MTM1 – Myotubularin in Gallus gallus

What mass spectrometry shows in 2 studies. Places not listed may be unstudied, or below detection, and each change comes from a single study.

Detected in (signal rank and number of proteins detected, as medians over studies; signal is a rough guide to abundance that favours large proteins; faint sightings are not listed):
bursa of Fabricius (Gallus gallus with Reticuloendotheliosis virus) | #1900 of 5600 (1 study)

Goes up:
chondrogenic micromass cultures from chicken embryonic limb bud chondroprogenitor cells; day 15 vs day 1 of chondrogenic culture: 2x (n=3)
chondrogenic micromass cultures from chicken embryonic limb bud chondroprogenitor cells; day 6 vs day 1 of chondrogenic culture: 2.3x (n=3)